**Mus musculus PHD and RING finger domain-containing protein 1 (Phrf1)**

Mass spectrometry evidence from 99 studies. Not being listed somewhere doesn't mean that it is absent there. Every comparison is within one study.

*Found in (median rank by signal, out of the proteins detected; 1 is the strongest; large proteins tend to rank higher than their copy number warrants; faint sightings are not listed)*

induced regulatory T cells — no. 1100 of 3800 (1 study)
E0771 cells — no. 1500 of 6000 (1 study)
Th17 cells — no. 1700 of 6000 (1 study)
head — no. 1800 of 5800 (1 study)
naive CD4+ T cells — no. 1500 of 4200 (2 studies, 1200 to 1800)
J774A.1 cells — no. 1900 of 5900 (1 study)
embryo — no. 1900 of 5700 (1 study)
BMA3.1A7 cells — no. 1900 of 5500 (1 study)
activated splenocytes — no. 1900 of 5000 (1 study)
hepatocytes — no. 1700 of 3600 (2 studies, 1000 to 2300)
mIMCD3 cells — no. 2100 of 5400 (1 study)
natural killer cells — no. 2100 of 4600 (1 study)
gastruloids — no. 2300 of 5500 (1 study)
intestinal crypts — no. 2000 of 4100 (1 study)
RAW264.7 cells — no. 2500 of 6200 (1 study)
MH22a cells — no. 2700 of 6300 (1 study)
MIN6 cells — no. 3100 of 8300 (1 study)
activated CD4+ T cells — no. 2400 of 4600 (2 studies, 2200 to 2700)
retina — no. 2900 of 6100 (2 studies, 2100 to 3700)
round spermatids — no. 3200 of 7000 (1 study)
immortalized bone marrow-derived macrophages — no. 2900 of 5700 (2 studies, 2600 to 3300)
spleen T cells — no. 2300 of 3300 (1 study)
naive CD8+ T cells — no. 2800 of 4700 (2 studies, 2800 to 2900)
astrocytes — no. 3400 of 6800 (2 studies, 3100 to 3600)
T cells — no. 3400 of 6800 (2 studies, 2800 to 4000)
Th2 cells — no. 3500 of 7200 (2 studies, 2500 to 4600)
spermatogonia — no. 3600 of 7300 (1 study)
embryonic fibroblasts — no. 3700 of 6900 (2 studies, 3200 to 4100)
posterior presomitic mesoderm — no. 3800 of 7400 (1 study)
CD8+ T cells — no. 3700 of 6800 (6 studies, 3200 to 4700)
embryonic stem cells — no. 3600 of 6400 (6 studies, 3100 to 4500)
spermatocytes — no. 3800 of 7000 (1 study)
kidney tubules — no. 3600 of 6100 (2 studies, 3400 to 3700)
microglia — no. 3800 of 6700 (4 studies, 2500 to 4900)
LLC cells — no. 3400 of 5500 (1 study)
cytotoxic T cells — no. 3800 of 6700 (2 studies, 3000 to 4600)
bone marrow inflammatory monocytes — no. 3800 of 6700 (1 study)
activated B cells — no. 4200 of 7800 (2 studies, 3700 to 4700)
pluripotent stem cells — no. 4000 of 7000 (1 study)
blood progenitor cells — no. 4400 of 8300 (1 study)
somites — no. 4200 of 7500 (1 study)
thymus — no. 4300 of 8000 (1 study)
anterior presomitic mesoderm — no. 4200 of 7500 (1 study)
pancreatic cancer cells — no. 4200 of 7100 (1 study)
testis — no. 4200 of 7200 (2 studies, 3200 to 5300)
CD4+ T cells — no. 4200 of 7100 (6 studies, 2400 to 4600)
IMG microglial cells — no. 4400 of 7700 (2 studies, 4200 to 4600)
CGR8 cells — no. 3900 of 6000 (1 study)
NIH-3T3 cells — no. 3900 of 5700 (1 study)
bone marrow-derived macrophages — no. 4600 of 7800 (3 studies, 2700 to 5100)
spleen — no. 4600 of 7600 (2 studies, 4000 to 5300)
cortical neurons — no. 4600 of 7000 (2 studies, 3800 to 5400)
colon epithelium (Mus musculus with Citrobacter rodentium) — no. 4400 of 6300 (1 study)
lung — no. 5000 of 7700 (2 studies, 3800 to 6100)
ovary — no. 5100 of 7900 (1 study)
B16-F10 cells — no. 5000 of 7400 (1 study)
colon epithelial cells — no. 5300 of 7700 (1 study)

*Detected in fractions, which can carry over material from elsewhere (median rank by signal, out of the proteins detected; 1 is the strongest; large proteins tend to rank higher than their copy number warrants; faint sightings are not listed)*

embryonic stem cells, chromatin — no. 1000 of 4200 (3 studies, 740 to 1000)
C2C12 cells, nucleus — no. 1500 of 5800 (1 study)

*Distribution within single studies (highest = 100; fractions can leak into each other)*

paw skin 100
fractions of neural stem cells: nucleus 100, whole 36, cytosol 14

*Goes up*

primary B cells from mouse lymph nodes, activated in culture; LPS + IL-4 stimulation vs naive: 2.3x (n=3)
primary hepatocytes isolated from mouse liver, cultured; Lrrc58 siRNA B vs scramble siRNA: 1.4x (n=5)
right ventricle of mice; Pkp2 conditional knockout vs control: 1.3x (n=5)
sorted male germ cells from mouse testis; early pachytene vs zygotene spermatocytes: 2x (n=3)

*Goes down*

B cells purified from lymph nodes of adult C57BL/6 mice; anti-CD40 (40 h) vs naive: 1.7x (n=3)
B cells purified from lymph nodes of adult C57BL/6 mice; anti-IgM (40 h) vs naive: 1.8x (n=3)
B cells purified from lymph nodes of adult C57BL/6 mice; anti-IgM + anti-CD40 (40 h) vs naive: 1.6x (n=3)
cytoplasmic fraction of bone marrow cells from INR leukemic mice co-cultured with bone marrow endothelial cells; Compound 27 Elovl1 inhibitor (5 days) vs vehicle: 1.7x (n=3)
membrane fraction of bone marrow cells from INR leukemic mice co-cultured with bone marrow endothelial cells; Compound 27 Elovl1 inhibitor (7 days) vs vehicle: 1.8x (n=3)
CD8+ T cells from wild-type mice; CD3/CD28 stimulation for 48 h vs not stimulated, Foxk1 knockout: 1.6x (n=4)
mouse embryonic stem cell-derived gastruloids; 96 h vs 0 h: quantified only in 0 h (n=3)
mouse MBEC4 brain microvascular endothelial cells; low arginine vs normal arginine medium, both with DMSO: 1.5x (n=3)
primary hepatocytes isolated from liver of adult male C57BL/6NTac mice and 2D-cultured vs liver of adult male C57BL/6NTac mice; 24 h 2D culture of primary hepatocytes vs whole liver: 2.9x (n=8)

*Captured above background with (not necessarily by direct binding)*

anti-pSer2-RNAPII immunoprecipitates from mouse embryonic fibroblasts vs anti-IgG control immunoprecipitates from mouse embryonic fibroblasts; pSer2-RNAPII pull-down vs IgG control: quantified only in pSer2-RNAPII IP (n=3)

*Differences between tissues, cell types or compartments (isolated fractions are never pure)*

mouse neural stem cells; nucleus vs whole cell input: 2.8x higher (n=4)
mouse neural stem cells; nucleus vs cytosol: 6.7x higher (n=4)

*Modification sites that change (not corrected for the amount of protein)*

S102 phosphorylation (A6H619): mouse Ba/F3 pro-B cells expressing JAK2; JAK2 V617F vs wild-type JAK2, both untreated: 2.2x higher (n=4)
S102 phosphorylation (A6H619): ULK1/ULK2 double knockout mouse embryonic fibroblasts; HBSS starvation (1 h) vs fed DMEM, in ULK1-re-expressing cells: 3.1x lower (n=5)
S102 phosphorylation (A6H619): mouse embryonic stem cells grown in SILAC medium; etoposide (0.5 µM, 4 h) vs untreated: 1.6x lower (n=2)
S1041 phosphorylation (A6H619): mouse Ba/F3 pro-B cells expressing JAK2; JAK2 V617F vs wild-type JAK2, both untreated: 1.7x lower (n=4)
S1043 phosphorylation (A6H619): mouse 3T3-L1 adipocytes differentiated in culture; chronic insulin vs untreated, both insulin-stimulated: 2x lower (n=4)
S1043 phosphorylation (A6H619): mouse 3T3-L1 adipocytes differentiated in culture; dexamethasone vs untreated, both insulin-stimulated: 2x higher (n=4)
S1043 phosphorylation (A6H619): mouse 3T3-L1 adipocytes differentiated in culture; dexamethasone vs untreated, both unstimulated: 2.9x higher (n=4)
S1043 phosphorylation (A6H619): ULK1/ULK2 double knockout mouse embryonic fibroblasts; HBSS starvation (1 h) vs fed DMEM, in ULK1-re-expressing cells: 3.5x lower (n=5)
S1045 phosphorylation (A6H619): mouse 3T3-L1 adipocytes differentiated in culture; dexamethasone vs untreated, both insulin-stimulated: 2x higher (n=4)
S1045 phosphorylation (A6H619): mouse 3T3-L1 adipocytes differentiated in culture; dexamethasone vs untreated, both unstimulated: 2.9x higher (n=4)
S1045 phosphorylation (A6H619): ULK1/ULK2 double knockout mouse embryonic fibroblasts; HBSS starvation (1 h) vs fed DMEM, in ULK1-re-expressing cells: 2.9x lower (n=5)
S1169 and/or S1173 phosphorylation (A6H619): mouse 3T3-L1 adipocytes differentiated in culture; dexamethasone vs untreated, both insulin-stimulated: 2.3x higher (n=4)
S1169 and/or S1173 phosphorylation (A6H619): mouse 3T3-L1 adipocytes differentiated in culture; dexamethasone vs untreated, both unstimulated: 2.7x higher (n=4)
S1171 phosphorylation (A6H619): mouse Ba/F3 pro-B cells expressing JAK2; JAK2 V617F vs wild-type JAK2, both untreated: 3.4x higher (n=4)
S1190 phosphorylation (A6H619): mouse Ba/F3 pro-B cells expressing JAK2; JAK2 V617F vs wild-type JAK2, both untreated: quantified only in WT untreated (n=4)
S1201 phosphorylation (A6H619): mouse 3T3-L1 adipocytes differentiated in culture; dexamethasone vs untreated, both insulin-stimulated: 2.1x higher (n=4)
S1201 phosphorylation (A6H619): mouse 3T3-L1 adipocytes differentiated in culture; antimycin A vs untreated, both insulin-stimulated: 1.6x higher (n=4)
S1201 phosphorylation (A6H619): mouse 3T3-L1 adipocytes differentiated in culture; dexamethasone vs untreated, both unstimulated: 2.6x higher (n=4)
S13 phosphorylation (A6H619): mouse Ba/F3 pro-B cells expressing JAK2 V617F; Ybx1 shRNA knockdown vs non-targeting shRNA: quantified only in shNT control (n=4)
S13 phosphorylation (A6H619): mouse Ba/F3 cells expressing FLT3-ITD with the insertion in the juxtamembrane domain; quizartinib (24 h) vs untreated: 1.9x lower (n=4)
S1379 phosphorylation (A6H619): mouse 3T3-L1 adipocytes differentiated in culture; dexamethasone vs untreated, both insulin-stimulated: 1.9x higher (n=4)
S1379 phosphorylation (A6H619): mouse 3T3-L1 adipocytes differentiated in culture; dexamethasone vs untreated, both unstimulated: 2.6x higher (n=4)
S622 phosphorylation (A6H619): mouse Ba/F3 pro-B cells expressing JAK2; ruxolitinib and EPO vs EPO alone, wild-type JAK2: 2.6x lower (n=4)
S622 phosphorylation (A6H619): Erk1-knockout, Erk2-null mouse embryonic stem cells expressing analogue-sensitive Erk2 Q103A and inducible cRAF-ErT2; 4OHT induction of cRAF-ErT2 (2 h) vs non-induced, both with DMSO: 1.5x lower (n=3)
S622 phosphorylation (A6H619): hippocampus of adult male C57BL/6N mice; pilocarpine-induced status epilepticus vs mock treatment, both 4 h after, diazepam given to both: 1.5x lower (n=4)
S731 phosphorylation (A6H619): hippocampus of adult male C57BL/6N mice; pilocarpine-induced status epilepticus vs mock treatment, both 4 h after, diazepam given to both: 1.5x higher (n=4)
S867 phosphorylation (A6H619): mouse Ba/F3 pro-B cells expressing JAK2; JAK2 V617F vs wild-type JAK2, both untreated: 2.2x lower (n=4)
S867 phosphorylation (A6H619): mouse Ba/F3 pro-B cells expressing JAK2; ruxolitinib and EPO vs EPO alone, wild-type JAK2: quantified only in WT EPO (n=4)
S867 phosphorylation (A6H619): quiescent primary lung fibroblasts from mice, grown to confluence in culture; 32 °C vs 37 °C, both in 350 mOsm/l medium: 1.4x higher (n=2)
S867 phosphorylation (A6H619): mouse NIH3T3 cell clones stably expressing human Erk1; day 3 vs day 1 after plating, Erk1 R84H: 2.7x lower (n=3)
S919 phosphorylation (A6H619): mouse 3T3-L1 adipocytes differentiated in culture; insulin (100 nM, 10 min) vs no insulin, in control cells: 2.7x lower (n=6)
S919 phosphorylation (A6H619): mouse 3T3-L1 adipocytes differentiated in culture; dexamethasone vs untreated, both insulin-stimulated: 3.4x higher (n=4)
S919 phosphorylation (A6H619): mouse 3T3-L1 adipocytes differentiated in culture; dexamethasone vs untreated, both unstimulated: 6.6x higher (n=4)
S98 phosphorylation (A6H619): mouse Ba/F3 pro-B cells expressing JAK2; JAK2 V617F vs wild-type JAK2, both untreated: 2.1x higher (n=4)
T1040 phosphorylation (A6H619): mouse 3T3-L1 adipocytes differentiated in culture; chronic insulin vs untreated, both insulin-stimulated: 10x lower (n=4)
T918 phosphorylation (A6H619): mouse 3T3-L1 adipocytes differentiated in culture; dexamethasone vs untreated, both insulin-stimulated: 2.7x higher (n=4)